== L1RE1 – LINE-1 retrotransposable element ORF1 protein, Homo sapiens (entries 1 to 163 of 326) ==

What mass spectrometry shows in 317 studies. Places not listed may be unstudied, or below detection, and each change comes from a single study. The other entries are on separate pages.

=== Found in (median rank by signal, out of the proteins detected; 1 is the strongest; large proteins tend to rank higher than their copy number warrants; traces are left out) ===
• NCI-H660 cells  rank 790 of 9500 (1 study)
• KYSE-270 cells  rank 900 of 8300 (1 study)
• 2102Ep cells  rank 610 of 3200 (1 study)
• KM12L4a cells  rank 810 of 5600 (1 study)
• JSQ-3 cells  rank 620 of 3300 (1 study)
• cancer cell lines  rank 1100 of 6600 (1 study)
• giant cell tumor of bone cells  rank 1200 of 7000 (1 study)
• MCF7 and T47D cells  rank 1300 of 7400 (1 study)
• embryonic stem cells  rank 1300 of 7200 (5 studies, 1000 to 4200)
• Huh7 cells (Homo sapiens with MERS coronavirus)  rank 1300 of 6900 (1 study)
• Huh7 cells  rank 1400 of 7400 (9 studies, middle half 870 to 1600)
• gastric cancer cell lines  rank 1500 of 7500 (1 study)
• A375R cells  rank 1300 of 5600 (1 study)
• BT-20 cells  rank 1400 of 6000 (2 studies, 1100 to 1700)
• MCF7 cells  rank 1300 of 4600 (29 studies, middle half 860 to 1700)
• TT cells  rank 1700 of 8100 (1 study)
• Huh7 cells (Homo sapiens with Severe acute respiratory syndrome coronavirus 2)  rank 1500 of 5900 (2 studies, 1400 to 1600)
• SQ20B cells  rank 1100 of 3200 (1 study)
• OE33 cells  rank 1300 of 4600 (2 studies, 1000 to 1700)
• trophectoderm-like cells  rank 1900 of 8600 (1 study)
• Huh7 cells (Homo sapiens with SARS coronavirus)  rank 1600 of 6500 (1 study)
• iPSC-derived dopaminergic neurons  rank 2000 of 8800 (1 study)
• SCC61 cells  rank 1200 of 3300 (1 study)
• Huh7 cells (Homo sapiens with Zika virus)  rank 910 of 1800 (1 study)
• SW480 cells  rank 1800 of 6900 (7 studies, 900 to 3300)
• stem cell-derived cardiomyocyte aggregates  rank 1400 of 4000 (1 study)
• induced pluripotent stem cells  rank 1900 of 7500 (16 studies, middle half 1300 to 2600)
• 22Rv1 cells  rank 1700 of 5200 (7 studies, 1200 to 3500)
• stem cell-derived cerebral organoids  rank 1700 of 5600 (1 study)
• A431 cells  rank 2100 of 7900 (3 studies, 1800 to 2200)
• SU.86.86 cells  rank 2100 of 7900 (1 study)
• SCaBER cells  rank 1800 of 5400 (1 study)
• NCI-H929 cells  rank 2200 of 8500 (1 study)
• SW620 cells  rank 2000 of 6700 (4 studies, 1400 to 2800)
• soleus muscle  rank 1900 of 5800 (1 study)
• HSC-6 cells  rank 1400 of 3200 (1 study)
• MCF7-TR cells  rank 1400 of 3100 (1 study)
• T47D cells  rank 1700 of 4300 (6 studies, 1300 to 3600)
• urothelial tumor cells  rank 1600 of 3700 (1 study)
• A375 cells  rank 2000 of 6200 (9 studies, middle half 1800 to 3300)
• colorectal cancer organoids  rank 2000 of 6300 (2 studies, 950 to 3100)
• NT2-D1 cells  rank 1800 of 4800 (1 study)
• MO3.13 cells  rank 1000 of 1600 (1 study)
• EBC-1 cells  rank 2200 of 7100 (1 study)
• COR-L24 cells  rank 2500 of 8500 (1 study)
• SCC-25 cells  rank 1500 of 3300 (1 study)
• urothelial tumoroids  rank 1700 of 3800 (1 study)
• BxPC-3 cells  rank 1600 of 3400 (2 studies)
• NCI-H292 cells  rank 2100 of 6000 (1 study)
• H1975 cells  rank 1500 of 3000 (1 study)
• NCI-H1568 cells  rank 2400 of 7200 (1 study)
• SKOV3-IP1 cells  rank 2300 of 6300 (1 study)
• 293T cells  rank 2600 of 7600 (1 study)
• 293T cells (Homo sapiens with Severe acute respiratory syndrome coronavirus 2)  rank 2600 of 7600 (1 study)
• Huh7 cells (Homo sapiens with Dengue virus)  rank 1300 of 1800 (1 study)
• Huh-7 Lunet cells  rank 1500 of 2700 (1 study)
• Ishikawa cells  rank 2200 of 5400 (2 studies, 1700 to 2600)
• DU145 cells  rank 2300 of 6200 (2 studies, 2300 to 2400)
• NT2 cells  rank 2400 of 6100 (2 studies, 1200 to 3600)
• HCC1937 cells  rank 2000 of 4100 (1 study)
• ABC-1 cells  rank 1800 of 3300 (1 study)
• iPS cells  rank 2000 of 3800 (4 studies, 1700 to 3700)
• iPSC-derived cardiomyocytes  rank 3300 of 11000 (1 study)
• LS1034 cells  rank 2900 of 7900 (1 study)
• ERα-CALUX cells  rank 2200 of 4700 (1 study)
• SW480 and SW620 cells  rank 2000 of 3700 (1 study)
• DAOY cells  rank 2800 of 7000 (1 study)
• KM12SM cells  rank 2800 of 6700 (1 study)
• LNCaP cells  rank 2700 of 6300 (4 studies, 850 to 3500)
• lung adenocarcinoma cells  rank 2900 of 7100 (2 studies, 1200 to 4600)
• pluripotent stem cells  rank 2600 of 5600 (1 study)
• OE19 cells  rank 2000 of 3200 (1 study)
• T-REx-293 cells  rank 3300 of 8900 (1 study)
• iPSC-derived cardiomyocyte differentiation culture  rank 2300 of 4400 (1 study)
• epithelial cells  rank 1900 of 2900 (1 study)
• mammary epithelial and breast cancer cell lines  rank 2300 of 4300 (1 study)
• MFM223 and MDA-MB-231 cells  rank 3000 of 6900 (1 study)
• prostate cancer cells  rank 3500 of 9600 (1 study)
• Flp-In T-REx 293 cells  rank 3200 of 8300 (1 study)
• KM12 cells  rank 2700 of 5500 (2 studies, 2400 to 2900)
• Caco-2 cells (Homo sapiens with Severe acute respiratory syndrome coronavirus 2)  rank 2600 of 4900 (3 studies, 1400 to 3500)
• DLD-1 cells  rank 2500 of 4600 (7 studies, 1800 to 3800)
• lung tumor  rank 2200 of 3500 (1 study)
• HAP1 cells  rank 3000 of 6400 (3 studies, 1300 to 4100)
• breast tumor  rank 2200 of 3200 (1 study)
• trophoblast stem cells  rank 2700 of 5200 (2 studies, 2200 to 3300)
• Caco-2 cells  rank 3000 of 6000 (4 studies, 2400 to 4200)
• LS180 cells  rank 4100 of 11000 (1 study)
• esophagus  rank 3000 of 5900 (2 studies, 2800 to 3300)
• CaOV3 cells  rank 2800 of 5000 (1 study)
• A549 cells (Homo sapiens with Influenza A virus)  rank 3800 of 8800 (2 studies, 3500 to 4100)
• oral squamous cell carcinoma  rank 2700 of 4600 (1 study)
• SNU-387 cells  rank 3200 of 6300 (2 studies, 3100 to 3300)
• K029A cells  rank 3200 of 6300 (1 study)
• SK-OV-3 cells  rank 2700 of 4400 (2 studies, 2200 to 3200)
• SNU-423 cells  rank 3400 of 6600 (1 study)
• embryoid bodies  rank 3600 of 7200 (1 study)
• AGS cells  rank 3100 of 5200 (2 studies, 3000 to 3300)
• SNU-C5 cells (Homo sapiens with Escherichia coli)  rank 4100 of 9100 (1 study)
• HEK293 cells  rank 3700 of 7100 (18 studies, middle half 2700 to 4300)
• OECM-1 cells  rank 3600 of 6700 (1 study)
• SNU-C5 cells  rank 4000 of 8000 (1 study)
• BT-474 cells  rank 3800 of 7300 (2 studies, 2300 to 5400)
• induced neurons  rank 3900 of 7600 (1 study)
• PC-3 cells  rank 3700 of 6600 (6 studies, 1300 to 5400)
• U2OS cells  rank 3900 of 7500 (4 studies, 3400 to 5000)
• A549 cells  rank 4000 of 7700 (10 studies, middle half 3100 to 4600)
• AMO-1 cells  rank 3300 of 5300 (1 study)
• bone marrow mesenchymal stem cells  rank 3800 of 7100 (1 study)
• H441 cells  rank 4000 of 7700 (2 studies, 3800 to 4300)
• HEK293T cells  rank 3700 of 6400 (23 studies, middle half 2800 to 4200)
• LNCaP AI cells  rank 3800 of 6700 (1 study)
• HCT-15 cells  rank 3400 of 5400 (1 study)
• HT-29 cells  rank 4400 of 9100 (3 studies, 3500 to 4600)
• SK-MEL-2 cells  rank 4200 of 8000 (1 study)
• head and neck squamous cell carcinoma tumor  rank 4500 of 9200 (1 study)
• cerebral organoids  rank 3500 of 5400 (1 study)
• 1BR3-hTERT cells  rank 4100 of 7400 (1 study)
• NCI-H1975 cells  rank 4200 of 7900 (1 study)
• BT-549 cells  rank 3300 of 4800 (1 study)
• LP-1 cells  rank 4300 of 8100 (1 study)
• KM12C cells  rank 3900 of 6800 (1 study)
• ovarian tumor  rank 4300 of 8100 (2 studies, 2600 to 6000)
• HCCLM3 cells  rank 3700 of 5800 (1 study)
• colorectal tumor  rank 4300 of 8000 (2 studies, 1800 to 6800)
• SUM159PT cells  rank 3700 of 5800 (2 studies, 3100 to 4200)
• HCT116 cells  rank 4600 of 9000 (1 study)
• EGI-1 cells  rank 3700 of 5800 (1 study)
• induced hepatocytes  rank 3800 of 5900 (1 study)
• osteosarcoma cells  rank 4200 of 7100 (1 study)
• Hep3B2.1-7 cells  rank 4100 of 6600 (1 study)
• Calu-3 cells  rank 4300 of 7400 (2 studies, 4300 to 4400)
• HUVEC-CS cells  rank 3900 of 5900 (1 study)
• GP2d cells  rank 4100 of 6200 (1 study)
• blastocyst  rank 3900 of 5800 (1 study)
• MIA PaCa-2 cells  rank 4300 of 6800 (5 studies, 4100 to 5700)
• PSN1 cells  rank 4900 of 8900 (1 study)
• OVCAR-3 cells  rank 4900 of 8700 (2 studies, 4700 to 5000)
• A549-hACE2 cells (Homo sapiens with Severe acute respiratory syndrome coronavirus 2)  rank 4300 of 6700 (1 study)
• Calu-3 cells (Homo sapiens with Severe acute respiratory syndrome coronavirus 2)  rank 4500 of 7400 (3 studies, 4300 to 4900)
• JJN-3 cells  rank 4800 of 8400 (1 study)
• A549-hACE2 cells  rank 4400 of 6700 (1 study)
• Flp-In 293 cells  rank 4700 of 7700 (1 study)
• iPSC-derived retinal pigment epithelium  rank 4700 of 7600 (1 study)
• metastatic pancreatic ductal adenocarcinoma tumor  rank 4500 of 7000 (1 study)
• placenta barrier model  rank 4600 of 7200 (1 study)
• foreskin fibroblasts  rank 4600 of 7200 (1 study)
• iPSC-derived midbrain progenitor cells  rank 4500 of 6700 (1 study)
• cultured cancer cells  rank 5000 of 8300 (1 study)
• K562 cells  rank 4800 of 7700 (5 studies, 3700 to 5100)
• QBI-293 cells  rank 4600 of 7000 (1 study)
• TIG-3 cells  rank 4500 of 6700 (1 study)
• N/TERT-1 keratinocytes  rank 4600 of 6900 (1 study)
• OPM-2 cells  rank 5000 of 8100 (1 study)
• Merkel cell carcinoma xenograft tumor (Homo sapiens with Mus musculus)  rank 5800 of 11000 (1 study)
• RC-K8 cells  rank 4900 of 7800 (1 study)
• SW1990 cells  rank 4800 of 7000 (1 study)
• HEK293 Flp-In cells  rank 5300 of 8400 (1 study)
• iPSC-derived neural cells  rank 5400 of 8300 (1 study)
• MDA-MB-468 cells  rank 6400 of 11000 (1 study)
• 1321N1 cells  rank 6400 of 11000 (1 study)
• PANC-1 cells  rank 5800 of 8600 (1 study)
• SK-MEL-28 cells  rank 6700 of 11000 (1 study)